== Serine/threonine-protein kinase OSR1 (OXSR1) in Equus caballus ==

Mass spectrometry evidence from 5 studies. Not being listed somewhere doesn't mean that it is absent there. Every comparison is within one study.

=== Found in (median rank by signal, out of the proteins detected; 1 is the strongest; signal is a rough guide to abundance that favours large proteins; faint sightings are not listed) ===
- left ventricle; rank 720 of 4500 (1 study)
- right ventricle; rank 740 of 4600 (1 study)
- right atrium; rank 790 of 4800 (1 study)
- left atrium; rank 860 of 4500 (1 study)
- endometrium; rank 600 of 2000 (1 study)
- myofibroblasts; rank 1300 of 3200 (1 study)
- superficial digital flexor tendon; rank 1600 of 4600 (1 study)
- common digital extensor tendon; rank 1600 of 3800 (1 study)
- deep digital flexor tendon; rank 1600 of 3900 (1 study)
- articular cartilage; rank 1500 of 3000 (1 study)